Vitis vinifera VIT_07s0005g02220 – Chlorophyll a-b binding protein, chloroplastic

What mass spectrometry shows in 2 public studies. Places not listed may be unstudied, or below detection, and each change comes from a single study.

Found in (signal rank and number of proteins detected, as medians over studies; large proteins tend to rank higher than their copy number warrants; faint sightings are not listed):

- young leaf (Vitis vinifera with Grapevine red blotch virus): rank 57 of 2400 (1 study)
- young leaf: rank 64 of 2400 (1 study)
- berry mesocarp: rank 200 of 1400 (1 study)
- leaf petiole: rank 760 of 3900 (1 study)
- leaf petiole (Vitis vinifera with Grapevine red blotch virus): rank 900 of 4000 (1 study)
- leaf (Vitis vinifera with Grapevine red blotch virus): rank 970 of 3000 (1 study)
- leaf: rank 980 of 2900 (1 study)

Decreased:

- berry mesocarp of Niagara Rosada grapevine; veraison vs pre-veraison: 2.9× (n=3)
- berry mesocarp of Niagara Rosada grapevine; post-veraison vs pre-veraison: 14× (n=3)
- berry mesocarp of Niagara Rosada grapevine; post-veraison vs veraison: 4.5× (n=3)